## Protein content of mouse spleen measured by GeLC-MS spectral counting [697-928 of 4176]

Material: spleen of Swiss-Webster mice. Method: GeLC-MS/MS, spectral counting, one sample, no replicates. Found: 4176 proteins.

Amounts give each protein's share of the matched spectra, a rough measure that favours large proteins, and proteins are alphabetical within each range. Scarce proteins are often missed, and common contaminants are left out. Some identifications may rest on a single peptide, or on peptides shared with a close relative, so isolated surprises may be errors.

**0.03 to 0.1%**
symbol	protein
2210023G05Rik	Putative uncharacterized protein
2900073G15Rik	myosin light chain, regulatory B-like
Acaa1a	3-ketoacyl-CoA thiolase A, peroxisomal
Acadl	Long-chain specific acyl-CoA dehydrogenase, mitochondrial
Acsf2	Medium-chain acyl-CoA ligase ACSF2, mitochondrial
Acsl1	Long-chain-fatty-acid--CoA ligase 1
Actr1a	Alpha-centractin
Adrbk1	Beta-adrenergic receptor kinase 1
Aldh1a1	Aldehyde dehydrogenase 1A1
Aldh9a1	4-trimethylaminobutyraldehyde dehydrogenase
Ankfy1	Rabankyrin-5
Anpep	Aminopeptidase N
Anxa4	Annexin A4
Ap1m1	AP-1 complex subunit mu-1
Ap2a2	AP-2 complex subunit alpha-2
Apoa1	Apolipoprotein A-I
Arfgef1	Brefeldin A-inhibited guanine nucleotide-exchange protein 1
Arhgap17	Rho GTPase-activating protein 17
Arhgap4	Rho GTPase activating protein 4 isoform 1
Arl8a	ADP-ribosylation factor-like protein 8A
Arpc4	Actin-related protein 2/3 complex subunit 4
Atp6v1b2	V-type proton ATPase subunit B, brain isoform
AU014645	Nuclear cap-binding protein subunit 1
BC006779	Putative uncharacterized protein
Bin1	Myc box-dependent-interacting protein 1
Bsg	Basigin
Btk	Tyrosine-protein kinase BTK
C230096C10Rik	Uncharacterized protein KIAA0090
Capza1	F-actin-capping protein subunit alpha-1
Clic1	Chloride intracellular channel protein 1
Clint1	Clathrin interactor 1
Comt1	Catechol O-methyltransferase
Cul3	Cullin-3
Cyb5r3	NADH-cytochrome b5 reductase 3
Dcps	m7GpppX diphosphatase
Ddx5	Probable ATP-dependent RNA helicase DDX5
Dld	Dihydrolipoyl dehydrogenase, mitochondrial
Dmxl1	DmX-like protein 1
Dnaja1	DnaJ homolog subfamily A member 1
Dnajc9	DnaJ homolog subfamily C member 9
Dync1i2	Cytoplasmic dynein 1 intermediate chain 2
Eif2s2	Eukaryotic translation initiation factor 2 subunit 2
Eif3i	Eukaryotic translation initiation factor 3 subunit I
Eif3k	Eukaryotic translation initiation factor 3 subunit K
Eif3m	Eukaryotic translation initiation factor 3 subunit M
Eif4g3	Eukaryotic translation initiation factor 4 gamma 3
Epb4.2	Erythrocyte membrane protein band 4.2
Ephx1	Epoxide hydrolase 1
Es1	Liver carboxylesterase N
Etfb	Electron transfer flavoprotein subunit beta
Fam129a	Protein Niban
Farsa	Phenylalanine--tRNA ligase alpha subunit
Gdi1	Rab GDP dissociation inhibitor alpha
Gemin5	Gem-associated protein 5
Glo1	Lactoylglutathione lyase
Glod4	Glyoxalase domain-containing protein 4
Gm14231	similar to 60S ribosomal protein L9
Gtpbp1	GTP-binding protein 1
H6pd	GDH/6PGL endoplasmic bifunctional protein
Hadh	Hydroxyacyl-coenzyme A dehydrogenase, mitochondrial
Hars	Histidyl-tRNA synthetase, cytoplasmic
Heatr5b	HEAT repeat-containing protein 5B
Hmox1	Heme oxygenase 1
Hsd17b4	Peroxisomal multifunctional enzyme type 2
Iars2	Isoleucine--tRNA ligase, mitochondrial
Ide	Insulin-degrading enzyme
Iigp1	Interferon-inducible GTPase 1
Il16	Pro-interleukin-16
Ilf2	Interleukin enhancer-binding factor 2
Ilk	Scaffold protein ILK
Isyna1	Inositol-3-phosphate synthase 1
Itpa	Inosine triphosphate pyrophosphatase
Kntc1	Kinetochore-associated protein 1
Lap3	Cytosol aminopeptidase
Lgals9	Galectin-9
Lmnb1	Lamin-B1
LOC100046081	Ubiquitin thioesterase OTUB1
LOC100047658	Eukaryotic translation initiation factor 5
Lyn	Tyrosine-protein kinase Lyn
Mdh1	Malate dehydrogenase, cytoplasmic
Me2	NAD-dependent malic enzyme, mitochondrial
Mpst	3-mercaptopyruvate sulfurtransferase
Ms4a1	B-lymphocyte antigen CD20
Mvp	Major vault protein
Myh10	Myosin-10
Myl6	Myosin light polypeptide 6
Nans	N-acetylneuraminate-9-phosphate synthase
Napa	Alpha-soluble NSF attachment protein
Nbeal2	Neurobeachin-like protein 2
Ncapd3	Condensin-2 complex subunit D3
Ndufa10	NADH dehydrogenase [ubiquinone] 1 alpha subcomplex subunit 10, mitochondrial
Ndufs2	NADH dehydrogenase [ubiquinone] iron-sulfur protein 2, mitochondrial
Nhlrc2	NHL repeat-containing protein 2
Nsfl1c	NSFL1 cofactor p47
Nudc	Nuclear migration protein nudC
Ogt	UDP-N-acetylglucosamine--peptide N-acetylglucosaminyltransferase 110 kDa subunit
Opa1	Dynamin-like GTPase OPA1, mitochondrial
Pafah1b1	Platelet-activating factor acetylhydrolase IB subunit beta
Pak2	Serine/threonine-protein kinase PAK 2
Pcca	Propionyl-CoA carboxylase alpha chain, mitochondrial
Pdha1	Pyruvate dehydrogenase E1 component subunit alpha, somatic form, mitochondrial
Pdlim1	PDZ and LIM domain protein 1
Pgls	6-phosphogluconolactonase
Phb	Prohibitin
Picalm	Phosphatidylinositol-binding clathrin assembly protein
Pitpna	Phosphatidylinositol transfer protein alpha isoform
Plek	Pleckstrin
Pls3	Plastin-3
Plxnb2	Plexin-B2
Pnp1	Purine nucleoside phosphorylase
Pold1	DNA polymerase delta catalytic subunit
Polr2b	DNA-directed RNA polymerase II subunit RPB2
Ppp2r1b	Serine/threonine-protein phosphatase 2A 65 kDa regulatory subunit A beta isoform
Ppp2r4	Serine/threonine-protein phosphatase 2A regulatory subunit B'
Prdx5	Peroxiredoxin-5, mitochondrial
Prdx6	Peroxiredoxin-6
Prex1	Phosphatidylinositol 3,4,5-trisphosphate-dependent Rac exchanger 1 protein
Psma4	Proteasome subunit alpha type-4
Psma6	Proteasome subunit alpha type-6
Psmb6	Proteasome subunit beta type-6
Psmc1	26S proteasome regulatory subunit 4
Psmc4	26S proteasome regulatory subunit 6B
Psme1	Proteasome activator complex subunit 1
Psme3	Proteasome activator complex subunit 3
Ptpn1	Tyrosine-protein phosphatase non-receptor type 1
Ptpn11	Tyrosine-protein phosphatase non-receptor type 11
Rac1	Ras-related C3 botulinum toxin substrate 1
Rad50	DNA repair protein RAD50
Rdx	Radixin
Rnf123	E3 ubiquitin-protein ligase RNF123
Rpl12	Large ribosomal subunit protein uL11
Rpl26	Large ribosomal subunit protein uL24
Rpl8	Large ribosomal subunit protein uL2
Rps23	Small ribosomal subunit protein uS12
Rps5	Small ribosomal subunit protein uS7
Rrm2	Ribonucleoside-diphosphate reductase subunit M2
Rsu1	Ras suppressor protein 1
Sacm1l	Phosphatidylinositol-3-phosphatase SAC1
Sae1	SUMO-activating enzyme subunit 1
Saps1	Serine/threonine-protein phosphatase 6 regulatory subunit 1
Sars	Seryl-aminoacyl-tRNA synthetase, isoform CRA_b
Sept6	Septin-6
Serpina3g	Serine protease inhibitor A3G
Sf1	Splicing factor 1
Sh3kbp1	SH3 domain-containing kinase-binding protein 1
Smarca4	SWI/SNF-related matrix-associated actin-dependent regulator of chromatin subfamily A member 4
Snx5	Sorting nexin-5
Srm	Spermidine synthase
St13	Hsc70-interacting protein
Stom	Stomatin
Strap	Serine-threonine kinase receptor-associated protein
Suclg1	Succinate--CoA ligase [ADP/GDP-forming] subunit alpha, mitochondrial
Supt6h	Transcription elongation factor SPT6
Tbc1d1	TBC1 domain family member 1
Tbcd	Tubulin-specific chaperone D
Tcea1	Transcription elongation factor A protein 1
Tnpo3	Transportin-3
Tomm34	Mitochondrial import receptor subunit TOM34
Tpm4	Tropomyosin alpha-4 chain
Trip12	E3 ubiquitin-protein ligase TRIP12
Ttc37	tetratricopeptide repeat domain 37
Txnl1	Thioredoxin-like protein 1
Uba6	Ubiquitin-like modifier-activating enzyme 6
Ubap2l	Ubiquitin-associated protein 2-like
Ubr2	E3 ubiquitin-protein ligase UBR2
Unc84b	Putative uncharacterized protein
Usp19	Ubiquitin carboxyl-terminal hydrolase 19
Usp25	Ubiquitin carboxyl-terminal hydrolase 25
Usp4	Ubiquitin carboxyl-terminal hydrolase 4
Vcpip1	Deubiquitinating protein VCPIP1
Vdac1	Non-selective voltage-gated ion channel VDAC1
Wars	Tryptophanyl-tRNA synthetase, cytoplasmic
Xdh	Xanthine dehydrogenase/oxidase
Ywhah	14-3-3 protein eta

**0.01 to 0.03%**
symbol	description
1300018I05Rik	FtsJ methyltransferase domain-containing protein 2
Acad9	Complex I assembly factor ACAD9, mitochondrial
Acp1	Low molecular weight phosphotyrosine protein phosphatase
Adk	Adenosine kinase
Akap9	A-kinase anchor protein 9
Akr1a4	Alcohol dehydrogenase
Anp32b	Acidic leucine-rich nuclear phosphoprotein 32 family member B
Apex1	DNA repair nuclease/redox regulator APEX1
Aqp1	Aquaporin-1
Asns	Asparagine synthetase [glutamine-hydrolyzing]
Bank1	B-cell scaffold protein with ankyrin repeats
Cacybp	Calcyclin-binding protein
Cd74	H-2 class II histocompatibility antigen gamma chain
Crlf3	Cytokine receptor-like factor 3
Csrp1	Cysteine and glycine-rich protein 1
Dazap1	DAZ-associated protein 1
Ddx6	Probable ATP-dependent RNA helicase DDX6
Dut	Deoxyuridine 5'-triphosphate nucleotidohydrolase
Dync1li1	Cytoplasmic dynein 1 light intermediate chain 1
Eno3	Beta-enolase
Erp44	Endoplasmic reticulum resident protein 44
Farsb	Phenylalanine--tRNA ligase beta subunit
Gclc	Glutamate--cysteine ligase catalytic subunit
Glrx3	Glutaredoxin-3
Got1	Aspartate aminotransferase, cytoplasmic
Hspa4l	Heat shock 70 kDa protein 4L
Ifi47	Putative uncharacterized protein
Ilf3	Interleukin enhancer-binding factor 3
Itgax	Integrin alpha-X
Jak1	Tyrosine-protein kinase JAK1
Kctd12	BTB/POZ domain-containing protein KCTD12
Matr3	Matrin-3
Mbnl1	Muscleblind-like protein 1
Naca	Nascent polypeptide-associated complex subunit alpha, muscle-specific form
Pabpc4	Poly(A) binding protein, cytoplasmic 4
Pacsin2	Protein kinase C and casein kinase substrate in neurons protein 2
Pdhb	Pyruvate dehydrogenase E1 component subunit beta, mitochondrial
Ppox	Protoporphyrinogen oxidase
Ppp2cb	Serine/threonine-protein phosphatase 2A catalytic subunit beta isoform
Prkcd	Protein kinase C delta type
Psmb9	Proteasome subunit beta type-9
Rab11b	Ras-related protein Rab-11B
Rbbp4	Histone-binding protein RBBP4
Rps11	Small ribosomal subunit protein uS17
Rps6ka3	Ribosomal protein S6 kinase alpha-3
Sec24b	Sec24 related gene family, member B
Sfxn1	Sideroflexin-1
Skiv2l	superkiller viralicidic activity 2-like
Spcs2	Signal peptidase complex subunit 2
Sri	Sorcin
Steap3	Metalloreductase STEAP3
Suclg2	Succinate--CoA ligase [GDP-forming] subunit beta, mitochondrial
Thada	tRNA (32-2'-O)-methyltransferase regulator THADA
Tpm1	Tropomyosin alpha-1 chain
Ube4b	Ubiquitin conjugation factor E4 B
Vps25	Vacuolar protein-sorting-associated protein 25
Ywhag	14-3-3 protein gamma
Zyx	Zyxin